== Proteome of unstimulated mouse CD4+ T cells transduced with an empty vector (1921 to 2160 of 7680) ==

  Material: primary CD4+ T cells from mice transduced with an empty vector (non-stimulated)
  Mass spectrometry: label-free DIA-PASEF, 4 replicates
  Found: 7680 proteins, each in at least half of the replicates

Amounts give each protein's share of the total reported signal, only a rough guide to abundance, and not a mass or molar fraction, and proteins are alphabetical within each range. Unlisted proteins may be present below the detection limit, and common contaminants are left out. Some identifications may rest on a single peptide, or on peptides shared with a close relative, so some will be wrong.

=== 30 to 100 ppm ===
  4931428L18Rik (RIKEN cDNA 4931428L18 gene)
  Abcf3 (ATP-binding cassette sub-family F member 3)
  Ablim1 (Actin-binding LIM protein 1)
  Acad9 (Complex I assembly factor ACAD9, mitochondrial)
  Aimp2 (Aminoacyl tRNA synthase complex-interacting multifunctional protein 2)
  Akt2 (RAC-beta serine/threonine-protein kinase)
  Alg5 (Dolichyl-phosphate beta-glucosyltransferase)
  Alg8 (Dolichyl pyrophosphate Glc1Man9GlcNAc2 alpha-1,3-glucosyltransferase)
  Alkbh5 (RNA demethylase ALKBH5)
  Ampd2 (AMP deaminase 2)
  Anxa4 (Annexin A4)
  Ap1g1 (AP-1 complex subunit gamma-1)
  Ap1g2 (AP-1 complex subunit gamma-like 2)
  Ap2a2 (AP-2 complex subunit alpha-2)
  Ap3d1 (AP-3 complex subunit delta-1)
  Apbb1ip (Amyloid beta A4 precursor protein-binding family B member 1-interacting protein)
  Araf (Serine/threonine-protein kinase A-Raf)
  Arfgap2 (ADP-ribosylation factor GTPase-activating protein 2)
  Arhgap30 (Rho GTPase activating protein 30)
  Arrb2 (Beta-arrestin-2)
  Atrx (Transcriptional regulator ATRX)
  Atxn10 (Ataxin-10)
  B4galt1 (Beta-1,4-galactosyltransferase 1)
  Babam1 (BRISC and BRCA1-A complex member 1)
  Bcat1 (Branched-chain-amino-acid aminotransferase, cytosolic)
  Bola1 (BolA-like protein 1)
  Brix1 (Ribosome biogenesis protein BRX1 homolog)
  Bysl (Bystin)
  Capn2 (Calpain-2 catalytic subunit)
  Cblb (E3 ubiquitin-protein ligase CBL-B)
  Cbr4 (3-oxoacyl-[acyl-carrier-protein] reductase)
  Ccdc47 (PAT complex subunit CCDC47)
  Ccna2 (Cyclin-A2)
  Cdc16 (Cell division cycle protein 16 homolog)
  Cdc40 (Pre-mRNA-processing factor 17)
  Cdca8 (Borealin)
  Cfap20 (Cilia- and flagella-associated protein 20)
  Ciapin1 (Anamorsin)
  Clip1 (CAP-GLY domain containing linker protein 1)
  Clk3 (Dual specificity protein kinase CLK3)
  Cmc1 (COX assembly mitochondrial protein homolog)
  Cmtr1 (Cap-specific mRNA (nucleoside-2'-O-)-methyltransferase 1)
  Cope (Coatomer subunit epsilon)
  Cox5a (Cytochrome c oxidase subunit 5A, mitochondrial)
  Cpox (Oxygen-dependent coproporphyrinogen-III oxidase, mitochondrial)
  Cpsf1 (Cleavage and polyadenylation specificity factor subunit 1)
  Cpsf7 (Cleavage and polyadenylation specificity factor subunit 7)
  Cstf2t (Cleavage stimulation factor subunit 2 tau variant)
  Cytip (Cytohesin-interacting protein)
  Dap3 (Small ribosomal subunit protein mS29)
  Dcaf8 (DDB1- and CUL4-associated factor 8)
  Ddi2 (Protein DDI1 homolog 2)
  Ddx47 (Probable ATP-dependent RNA helicase DDX47)
  Dhcr7 (7-dehydrocholesterol reductase)
  Dido1 (Death-inducer obliterator 1)
  Dnajb1 (DnaJ homolog subfamily B member 1)
  Dnmt3a (DNA (cytosine-5)-methyltransferase 3A)
  Dpm1 (Dolichol-phosphate mannosyltransferase subunit 1)
  Drg1 (Developmentally-regulated GTP-binding protein 1)
  Dstn (Destrin)
  Dync1i2 (Cytoplasmic dynein 1 intermediate chain 2)
  Dynlrb1 (Dynein light chain roadblock-type 1)
  Ecpas (Proteasome adapter and scaffold protein ECM29)
  Eif1ad13 (Eukaryotic translation initiation factor 4C)
  Eif3m (Eukaryotic translation initiation factor 3 subunit M)
  Epb41l2 (Epb4.1l2 protein)
  Etfdh (Electron transfer flavoprotein-ubiquinone oxidoreductase, mitochondrial)
  Exosc10 (Exosome complex component 10)
  Exosc8 (Exosome complex component RRP43)
  F2 (Prothrombin)
  Faim (Fas apoptotic inhibitory molecule 1)
  Fam50a (Protein FAM50A)
  Fam98a (Protein FAM98A)
  Fdxr (NADPH:adrenodoxin oxidoreductase, mitochondrial)
  Fgg (Fibrinogen gamma chain)
  Fmr1 (Fragile X messenger ribonucleoprotein 1)
  Fundc2 (FUN14 domain-containing protein 2)
  Gabpa (GA-binding protein alpha chain)
  Gadd45gip1 (Large ribosomal subunit protein mL64)
  Gapdhs (Glyceraldehyde-3-phosphate dehydrogenase, testis-specific)
  Gbp9 (Guanylate-binding protein 9)
  Gfm1 (Elongation factor G, mitochondrial)
  Ghitm (Growth hormone-inducible transmembrane protein)
  Gimap1 (GTPase, IMAP family member 1)
  Gins1 (DNA replication complex GINS protein PSF1)
  Gltp (Glycolipid transfer protein)
  Glyr1 (Cytokine-like nuclear factor N-PAC)
  Gmpr2 (GMP reductase 2)
  Gna13 (Guanine nucleotide-binding protein subunit alpha-13)
  Gusb (Beta-glucuronidase)
  Gyg1 (Glycogenin-1)
  Hccs (Holocytochrome c-type synthase)
  Higd1a (HIG1 domain family member 1A, mitochondrial)
  Hmgcs1 (Hydroxymethylglutaryl-CoA synthase, cytoplasmic)
  Hsd17b8 ((3R)-3-hydroxyacyl-CoA dehydrogenase)
  Igbp1 (Immunoglobulin-binding protein 1)
  Ilkap (Integrin-linked kinase-associated serine/threonine phosphatase 2C)
  Impdh1 (Inosine-5'-monophosphate dehydrogenase 1)
  Incenp (Inner centromere protein)
  Inpp4b (phosphatidylinositol-3,4-bisphosphate 4-phosphatase)
  Inpp5d (Phosphatidylinositol 3,4,5-trisphosphate 5-phosphatase 1)
  Irf2bp2 (Interferon regulatory factor 2-binding protein 2)
  Itgb7 (Integrin beta-7)
  Itih3 (Inter-alpha-trypsin inhibitor heavy chain H3)
  Jak3 (Tyrosine-protein kinase JAK3)
  Jund (Transcription factor JunD)
  Kif11 (Kinesin-like protein KIF11)
  Kif4 (Chromosome-associated kinesin KIF4)
  Kmt2d (Histone-lysine N-methyltransferase 2D)
  Lamtor4 (Ragulator complex protein LAMTOR4)
  Lat (Linker for activation of T-cells family member 1)
  Lef1 (Lymphoid enhancer-binding factor 1)
  Lrrc40 (Leucine-rich repeat-containing protein 40)
  Man2b1 (Lysosomal alpha-mannosidase)
  Manba (Beta-mannosidase)
  Map1s (Microtubule-associated protein 1S)
  Map7d1 (MAP7 domain-containing protein 1)
  Mbd3 (Methyl-CpG-binding domain protein 3)
  Mcm3ap (Germinal-center associated nuclear protein)
  Mettl26 (Methyltransferase-like 26)
  Mov10 (Putative helicase MOV-10)
  Mpc2 (Mitochondrial pyruvate carrier 2)
  Mpst (3-mercaptopyruvate sulfurtransferase)
  Mrpl18 (Large ribosomal subunit protein uL18m)
  Mrpl19 (Large ribosomal subunit protein bL19m)
  Mrpl23 (Large ribosomal subunit protein uL23m)
  Mrpl38 (Large ribosomal subunit protein mL38)
  Mrpl46 (Large ribosomal subunit protein mL46)
  Mrps11 (Small ribosomal subunit protein uS11m)
  Mrps23 (Small ribosomal subunit protein mS23)
  Mrps26 (Small ribosomal subunit protein mS26)
  Mrps5 (Small ribosomal subunit protein uS5m)
  Mrps6 (Small ribosomal subunit protein bS6m)
  Mrps7 (Small ribosomal subunit protein uS7m)
  Mrps9 (Small ribosomal subunit protein uS9m)
  Mtx1 (Metaxin-1)
  Mvd (Diphosphomevalonate decarboxylase)
  Ncbp3 (Nuclear cap-binding protein subunit 3)
  Ncstn (Nicastrin)
  Ndufa11 (NADH dehydrogenase [ubiquinone] 1 alpha subcomplex subunit 11)
  Ndufb4 (NADH dehydrogenase [ubiquinone] 1 beta subcomplex subunit 4)
  Ndufc2 (NADH dehydrogenase [ubiquinone] 1 subunit C2)
  Nfkb2 (Nuclear factor NF-kappa-B p100 subunit)
  Nfu1 (NFU1 iron-sulfur cluster scaffold homolog, mitochondrial)
  Nfyc (Nuclear transcription factor Y subunit gamma)
  Nle1 (Notchless protein homolog 1)
  Nomo1 (BOS complex subunit NOMO1)
  Nop10 (H/ACA ribonucleoprotein complex subunit 3)
  Nop14 (Nucleolar protein 14)
  Nploc4 (Nuclear protein localization protein 4 homolog)
  Nrdc (Nardilysin)
  Nsa2 (Ribosome biogenesis protein NSA2 homolog)
  Nudt3 (Diphosphoinositol polyphosphate phosphohydrolase 1)
  Nup160 (Nuclear pore complex protein Nup160)
  Nup62 (Nuclear pore glycoprotein p62)
  Nup85 (Nuclear pore complex protein Nup85)
  Osgep (tRNA N6-adenosine threonylcarbamoyltransferase)
  Pacsin2 (Protein kinase C and casein kinase substrate in neurons protein 2)
  Parn (Poly(A)-specific ribonuclease PARN)
  Parp14 (Protein mono-ADP-ribosyltransferase PARP14)
  Pclaf (PCNA-associated factor)
  Pds5b (PDS5 cohesin associated factor B)
  Pgm2 (Phosphopentomutase)
  Pih1d1 (PIH1 domain-containing protein 1)
  Plcg1 (1-phosphatidylinositol 4,5-bisphosphate phosphodiesterase gamma-1)
  Plpbp (Pyridoxal phosphate homeostasis protein)
  Pno1 (RNA-binding protein PNO1)
  Pnpt1 (Polyribonucleotide nucleotidyltransferase 1, mitochondrial)
  Pold3 (DNA polymerase delta subunit 3)
  Pom121 (Nuclear envelope pore membrane protein POM 121)
  Ppat (Amidophosphoribosyltransferase)
  Ppie (Peptidyl-prolyl cis-trans isomerase E)
  Ppp1cb (Serine/threonine-protein phosphatase PP1-beta catalytic subunit)
  Ppp3cb (Serine/threonine-protein phosphatase 2B catalytic subunit beta isoform)
  Ppp4r2 (Serine/threonine-protein phosphatase 4 regulatory subunit 2)
  Prc1 (Protein regulator of cytokinesis 1)
  Preb (Guanine nucleotide-exchange factor SEC12)
  Prim1 (DNA primase small subunit)
  Ptgr3 (Prostaglandin reductase-3)
  Pwp2 (Periodic tryptophan protein 2 homolog)
  Pyhin1 (Pyrin and HIN domain-containing protein 1)
  Rab5a (Ras-related protein Rab-5A)
  Rad21 (Double-strand-break repair protein rad21 homolog)
  Rad50 (RAD50 double strand break repair protein)
  Rbm15 (RNA-binding protein 15)
  Rbm42 (RNA-binding protein 42)
  Rbm7 (RNA-binding protein 7)
  Ripor2 (Rho family-interacting cell polarization regulator 2)
  Rnaseh2c (Ribonuclease H2 subunit C)
  Rnf113a2 (Ring finger protein 113A2)
  Rrp1b (Ribosomal RNA processing protein 1 homolog B)
  Rtf1 (RNA polymerase-associated protein RTF1 homolog)
  Rwdd1 (RWD domain-containing protein 1)
  Scaf8 (SR-related and CTD-associated factor 8)
  Scd1 (Acyl-CoA desaturase 1)
  Sdr39u1 (Epimerase family protein SDR39U1)
  Selenof (Selenoprotein F)
  Serpinf1 (Pigment epithelium-derived factor)
  Sh2d3c (SH2 domain-containing protein 3C)
  Slain2 (SLAIN motif-containing protein 2)
  Slc1a5 (Amino acid transporter)
  Slc25a17 (Peroxisomal membrane protein PMP34)
  Slc29a1 (Equilibrative nucleoside transporter 1)
  Slc44a2 (Choline transporter-like protein 2)
  Sms (Spermine synthase)
  Snupn (Snurportin-1)
  Snx1 (Sorting nexin-1)
  Spr (Sepiapterin reductase)
  Sra1 (Steroid receptor RNA activator 1)
  Srp14 (Signal recognition particle 14 kDa protein)
  Stk38 (Serine/threonine-protein kinase 38)
  Taf5 (TATA-box binding protein associated factor 5)
  Tf (Serotransferrin)
  Timm10 (Mitochondrial import inner membrane translocase subunit Tim10)
  Trappc3 (Trafficking protein particle complex subunit 3)
  Trmt2a (tRNA (uracil-5-)-methyltransferase homolog A)
  Ttc1 (Tetratricopeptide repeat protein 1)
  Tut4 (Terminal uridylyltransferase 4)
  Txlna (Alpha-taxilin)
  Txndc12 (Thioredoxin domain-containing protein 12)
  Uba6 (Ubiquitin-like modifier-activating enzyme 6)
  Ubap2 (Ubiquitin-associated protein 2)
  Uqcrq (Cytochrome b-c1 complex subunit 8)
  Utp14a (U3 small nucleolar RNA-associated protein 14 homolog A)
  Utp15 (U3 small nucleolar RNA-associated protein 15 homolog)
  Utp18 (U3 small nucleolar RNA-associated protein 18 homolog)
  Utp4 (U3 small nucleolar RNA-associated protein 4 homolog)
  Vamp3 (Vesicle-associated membrane protein 3)
  Vapb (Vesicle-associated membrane protein-associated protein B)
  Vps36 (Vacuolar protein-sorting-associated protein 36)
  Wdr3 (WD repeat-containing protein 3)
  Wdr46 (WD repeat-containing protein 46)
  Wipi2 (WD repeat domain phosphoinositide-interacting protein 2)
  Wnk1 (Serine/threonine-protein kinase WNK1)
  Xab2 (Pre-mRNA-splicing factor SYF1)
  Yme1l1 (ATP-dependent zinc metalloprotease YME1L1)
  Zc3h18 (Zinc finger CCCH domain-containing protein 18)
  Zcchc8 (Zinc finger CCHC domain-containing protein 8)
  Zfp62 (Zinc finger protein 62)
  Znf512 (Zinc finger protein 512)